# Cysteine-rich protein 1 (Crip1) in Rattus norvegicus

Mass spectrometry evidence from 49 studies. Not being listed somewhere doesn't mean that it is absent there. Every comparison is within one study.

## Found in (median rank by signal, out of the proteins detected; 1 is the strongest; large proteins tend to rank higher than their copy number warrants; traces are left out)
- thymus: rank 90 of 3800 (1 study)
- spleen: rank 88 of 2600 (1 study)
- glomerulus: rank 320 of 6200 (1 study)
- PC12 cells: rank 290 of 3700 (2 studies, 260 to 320)
- colon: rank 290 of 1800 (1 study)
- kidney tubules: rank 600 of 5900 (1 study)
- lung: rank 650 of 5100 (3 studies, 120 to 2400)
- muscle: rank 380 of 1400 (1 study)
- periodontal ligament: rank 260 of 600 (1 study)
- submandibular gland: rank 740 of 4700 (1 study)
- skeletal muscle: rank 560 of 2600 (2 studies, 280 to 830)
- kidney: rank 760 of 4000 (4 studies, 500 to 2100)
- right ventricle: rank 970 of 5300 (1 study)
- left atrium: rank 1000 of 5600 (1 study)
- heart: rank 890 of 4100 (10 studies, middle half 530 to 1200)
- right atrium: rank 1100 of 5700 (1 study)
- testis: rank 840 of 3000 (4 studies, 610 to 2200)
- spinal cord: rank 1400 of 5100 (2 studies, 640 to 2100)
- bronchoalveolar lavage fluid: rank 660 of 1100 (1 study)
- frontal cortex: rank 1500 of 4800 (1 study)
- medial prefrontal cortex: rank 1500 of 4500 (1 study)
- left ventricle: rank 1600 of 5400 (1 study)
- bone marrow mesenchymal stromal cells: rank 1900 of 7300 (1 study)
- heart left ventricle: rank 1300 of 3300 (4 studies, 790 to 1700)
- liver: rank 1200 of 2500 (4 studies, 890 to 2300)
- cultured neuronal cells: rank 2100 of 6300 (1 study)
- brain: rank 1400 of 2800 (3 studies, 1000 to 1600)
- atrial cardiomyocytes: rank 1700 of 4400 (1 study)
- cardiomyocytes: rank 2000 of 5500 (1 study)
- trigeminal ganglion: rank 2100 of 4800 (1 study)
- medial amygdala: rank 2400 of 4500 (1 study)
- hippocampus: rank 2900 of 5600 (5 studies, 1900 to 3200)
- neurointermediate lobe of pituitary: rank 4800 of 7000 (1 study)

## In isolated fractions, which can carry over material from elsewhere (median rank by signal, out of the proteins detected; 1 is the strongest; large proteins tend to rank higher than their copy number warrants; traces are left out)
- cultured neuronal cells, culture medium: rank 200 of 2900 (1 study)
- NR8383 cells, culture medium: rank 220 of 780 (1 study)

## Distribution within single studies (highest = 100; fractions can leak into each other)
- spleen 100, heart 90, lung 85, skeletal muscle 50, down to brain 10
- lung 100, skeletal muscle 76, kidney 23, testis 21

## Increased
- spontaneously hypertensive vs Wistar Kyoto rats, both 30 weeks old [frontal cortex of 30-week-old rats]: 1.9x (n=4)
- myocardial infarction vs sham operation, 15 days after operation [heart tissue of rats]: 1.8x (n=3)

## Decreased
- angiotumoroid (tumor cells plus microvascular fragments) vs microvascular fragment spheroid [angiotumoroids of primary rat breast tumor cells co-cultured with adipose-derived microvascular fragments in low-attachment culture vs spheroids of rat adipose-derived microvascular fragments grown in low-attachment culture]: 2.5x (n=4)
- bile acid diet (1% w/w, 10 days) vs control diet [colonic epithelial cells isolated from male Wistar Munich rats]: 1.6x (n=5)
- 25 Gy irradiation vs non-irradiated control, 3 days after [heart tissue of adult male Lewis rats]: 1.4x (n=3)
- 4 h after 13.5 min ischemia-reperfusion vs early time point, without preconditioning [left ventricular myocardium of adult male Sprague-Dawley rats]: 1.4x (n=8)

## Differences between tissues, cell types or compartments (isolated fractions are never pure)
- defect callus with scaffold vs contralateral bone, diabetic rats, 21 days [femoral bone tissue of rats]: 2.5x higher (n=4)
- kidney vs lung [Rattus norvegicus]: 2.6x lower (n=8, technical repeats)
- lung vs kidney [Rattus norvegicus]: 4x higher (n=4)
- skeletal muscle vs liver, both fresh frozen [Rattus norvegicus]: 6.6x higher (n=4)
- leg muscle vs kidney [Rattus norvegicus]: 3.6x higher (n=4)
- testis vs liver, both fresh frozen [Rattus norvegicus]: 4x higher (n=4)